CUX2 – Homeobox protein cut-like 2, Homo sapiens

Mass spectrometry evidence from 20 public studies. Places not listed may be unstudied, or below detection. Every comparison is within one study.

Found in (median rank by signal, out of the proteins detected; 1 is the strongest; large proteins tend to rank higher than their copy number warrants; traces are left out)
- hair shaft	#200 of 440 (1 study)
- pancreatic cancer cell lines	#910 of 3500 (1 study)
- MO3.13 cells	#800 of 2000 (1 study)
- B-ALL cells	#1200 of 1800 (1 study)
- HEK293 Flp-In cells	#3300 of 8400 (1 study)
- D283 Med cells	#3500 of 9600 (1 study)
- A431 cells	#3600 of 7900 (1 study)
- low-grade serous ovarian carcinoma cell lines	#3300 of 5500 (1 study)
- K562 cells	#4000 of 7600 (2 studies, 2900 to 5000)
- MAST109 cells	#4300 of 8700 (1 study)
- SH-SY5Y cells	#4500 of 8700 (1 study)
- HT-29 cells	#4600 of 9400 (2 studies, 3500 to 5800)
- Mast97 cells	#4500 of 8700 (1 study)
- NCI-H2030 cells	#4500 of 7900 (1 study)
- iPSC-derived macrophages	#4900 of 9100 (1 study)
- KCNR cells	#5100 of 8700 (1 study)
- Jurkat cells	#4700 of 7500 (1 study)
- HCT116 cells	#4800 of 7400 (1 study)
- THP-1 cells	#4700 of 7100 (1 study)
- MCF7 cells	#5300 of 7800 (3 studies, 1800 to 5500)

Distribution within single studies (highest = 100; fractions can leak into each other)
- A431 cells 100, MCF7 cells 69, NCI-H2030 cells 52, LPS141 cells 45, down to K562 cells 33

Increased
- human NB1 neuroblastoma cells | ALKAL2 with lorlatinib vs ALKAL2 alone, 24 h | 1.9× (n=2)
- hSYN1::dTomato-positive cells FACS-sorted from telencephalic organoids grown from human H9 dual reporter stem cells | day 120 vs day 40 in hSYN1::dTomato+ neurons | 2.8× (n=3)

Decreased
- human HEK293T cells | MG132 vs DMSO in cysteine-free medium | 2.2× (n=4)
- human HEK293T cells | MLN4924 vs DMSO in cysteine-free medium | 1.8× (n=4)
- human MCF7 breast cancer cells | long-term estrogen-deprived (LTED) vs parental, both serum-starved and unstimulated | 1.7× (n=3)
- human NB1 neuroblastoma cells | ALKAL2 (24 h) vs untreated | 1.5× (n=2)

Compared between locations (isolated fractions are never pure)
- human neural stem cells | nucleus vs cytosol | 3.7× lower (n=4)